## Shfl (Shiftless antiviral inhibitor of ribosomal frameshifting protein homolog), Mus musculus

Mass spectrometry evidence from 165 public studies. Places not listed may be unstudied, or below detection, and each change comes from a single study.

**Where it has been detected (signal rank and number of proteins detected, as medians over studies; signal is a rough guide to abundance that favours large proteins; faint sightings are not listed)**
- ovary — no. 740 of 7900 (1 study)
- midbrain — no. 1200 of 5100 (1 study)
- forebrain excitatory neurons — no. 1200 of 4700 (1 study)
- cortico-hippocampal neurons — no. 1500 of 3800 (1 study)
- dorsal root ganglion — no. 2400 of 8800 (2 studies, 2200 to 2500)
- MIN6 cells — no. 2400 of 8300 (1 study)
- olfactory bulb — no. 1900 of 5200 (2 studies, 1600 to 2200)
- hypothalamus — no. 2400 of 6300 (5 studies, 1700 to 3800)
- nucleus accumbens — no. 2200 of 5400 (1 study)
- cerebrospinal fluid — no. 1700 of 2800 (1 study)
- retina — no. 2600 of 6100 (2 studies, 1900 to 3200)
- neural retina — no. 2500 of 5300 (1 study)
- spleen — no. 3300 of 8800 (2 studies, 3100 to 3400)
- glomerulus — no. 3000 of 7400 (2 studies, 2100 to 3900)
- prefrontal cortex — no. 2700 of 5700 (2 studies, 2400 to 3000)
- IMG microglial cells — no. 3100 of 7700 (2 studies, 2200 to 4100)
- liver — no. 2800 of 5700 (44 studies, middle half 2300 to 3400)
- neuroblastoma tumor — no. 3400 of 8200 (2 studies, 3000 to 3800)
- cerebellum — no. 3100 of 6700 (4 studies, 2400 to 3600)
- immortalized bone marrow-derived macrophages — no. 2800 of 5600 (2 studies, 2700 to 3000)
- pancreatic islets — no. 3200 of 7200 (4 studies, 1800 to 3800)
- cerebral cortex — no. 3200 of 6800 (7 studies, 2500 to 3700)
- brain — no. 3000 of 6000 (23 studies, middle half 2600 to 3500)
- hippocampus — no. 2900 of 5300 (20 studies, middle half 2100 to 3100)
- BMA3.1A7 cells — no. 3000 of 5500 (1 study)
- RAW264.7 cells — no. 3000 of 5700 (2 studies, 3000 to 3100)
- liver sinusoidal endothelial cells — no. 3300 of 6500 (1 study)
- thalamus — no. 3900 of 8800 (1 study)
- hippocampal CA pyramidal cell layer — no. 2600 of 3800 (1 study)
- striatum — no. 3400 of 6500 (5 studies, 1300 to 4500)
- peritoneal macrophages — no. 3500 of 6800 (1 study)
- activated splenocytes — no. 3200 of 5000 (1 study)
- T cells — no. 4100 of 7400 (1 study)
- BV-2 cells — no. 4100 of 7100 (2 studies, 3700 to 4400)
- cortical neurons — no. 4500 of 8600 (1 study)
- glomeruli — no. 4800 of 9700 (1 study)
- lung — no. 4700 of 8800 (4 studies, 2700 to 5600)
- colon — no. 4700 of 8700 (2 studies, 4300 to 5200)
- hippocampal neurons — no. 4500 of 8000 (1 study)
- splenic red pulp macrophages — no. 4200 of 6400 (1 study)
- embryonic stem cells — no. 4200 of 6400 (3 studies, 1500 to 4600)
- primary neurons — no. 5100 of 9200 (1 study)
- hepatocytes — no. 4700 of 7600 (3 studies, 870 to 4700)
- CD8+ T cells — no. 4600 of 7100 (3 studies, 4300 to 4600)
- CD4+ T cells — no. 4500 of 6700 (2 studies, 4100 to 4900)
- C2C12 cells — no. 4800 of 7200 (1 study)
- kidney — no. 5300 of 8700 (2 studies, 4400 to 6200)
- lymph node T cells — no. 4900 of 7000 (1 study)
- kidney glomerulus — no. 5600 of 8800 (1 study)
- thymus — no. 5400 of 8000 (1 study)
- microglia — no. 5400 of 8000 (2 studies, 4200 to 6700)

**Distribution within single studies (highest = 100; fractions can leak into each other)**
- brain 100, liver 70, kidney 30
- dorsal root ganglion 100, dorsal spinal cord 84

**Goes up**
- primary B cells from mouse lymph nodes; MYCi361 vs untreated, both activated: 3.9-fold (n=3)
- brain of C57BL/6J mice; 4 weeks vs 1 week of age: 3.1-fold (n=9)
- kidney of mice with hepatocyte-specific Uox deletion and control mice; liver-specific Uox knockout vs control: 1.7-fold (n=6)
- cultured primary mouse mast cells; IgE and IL-4 vs untreated: 2.3-fold (n=4)
- cultured primary mouse mast cells; IL-4 and IL-33 vs untreated: 1.9-fold (n=4)
- mouse MH22a hepatoma cells; tirapazamine-resistant subline (kept in 5 µM tirapazamine) vs parental line: 1.5-fold (n=3)

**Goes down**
- B cells purified from lymph nodes of adult C57BL/6 mice; anti-IgM (40 h) vs naive: 3.7-fold (n=3)
- B cells purified from lymph nodes of adult C57BL/6 mice; anti-IgM + anti-CD40 (40 h) vs naive: 3.9-fold (n=3)
- mouse embryonic stem cell-derived gastruloids; 48 h vs 0 h: 2-fold (n=3)
- mouse embryonic stem cell-derived gastruloids; 96 h vs 0 h: quantified only in 0 h (n=3)
- mouse embryonic stem cell-derived gastruloids; 120 h vs 0 h: quantified only in 0 h (n=3)
- kidney of C57BL/6J mice; 4 weeks vs 1 week of age: 2.1-fold (n=10)
- Lin-negative leukemia stem cells sorted from spleens of leukemic mice; Slc6a6 (TauT) knockout vs wild type: 1.6-fold (n=5)
- livers of adult female mice after 24 h fasting; hepatocyte Tsc1 knockout with RagA GTP vs wild type: 1.5-fold (n=4)
- distant normal liver tissue of mice with hepatocellular carcinoma; HCC recurrence vs no recurrence: 2.7-fold (n=7)
- primary hepatocytes isolated from liver of adult male C57BL/6NTac mice and 2D-cultured vs liver of adult male C57BL/6NTac mice; 24 h 2D culture of primary hepatocytes vs whole liver: 3.2-fold (n=8)

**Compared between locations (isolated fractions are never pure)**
- Mus musculus; kidney vs brain: 3.4-fold lower (n=2)
- Mus musculus nuclear extract; kidney vs liver, ZT4: 4.3-fold lower (n=3)
- Mus musculus nuclear extract; kidney vs liver, ZT7: 5.1-fold lower (n=3)
- Mus musculus nuclear extract; kidney vs liver, ZT10: 6.5-fold lower (n=3)
- Mus musculus; liver vs brain: 1.4-fold lower (n=2)
- Mus musculus nuclear extract; lung vs liver, ZT7: 3.1-fold lower (n=3)

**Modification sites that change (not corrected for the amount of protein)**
- S24 phosphorylation (Q8CAK3): hippocampus of adult male C57BL/6N mice; pilocarpine-induced status epilepticus vs mock treatment, both 24 h after, diazepam given to both: 1.4-fold lower (n=4)
- S249 phosphorylation (Q8CAK3): mouse embryonic stem cells (E14TG2a) differentiated towards epiblast-like cells; 72 h of epiblast-like cell induction vs untreated: 6.6-fold higher (n=4)
- T250 phosphorylation (Q8CAK3): mouse embryonic stem cells (E14TG2a) differentiated towards epiblast-like cells; 72 h of epiblast-like cell induction vs untreated: 6.6-fold higher (n=4)
- T253 and/or S256 phosphorylation (Q8CAK3): mouse embryonic stem cells (E14TG2a) differentiated towards epiblast-like cells; 72 h of epiblast-like cell induction vs untreated: 6.6-fold higher (n=4)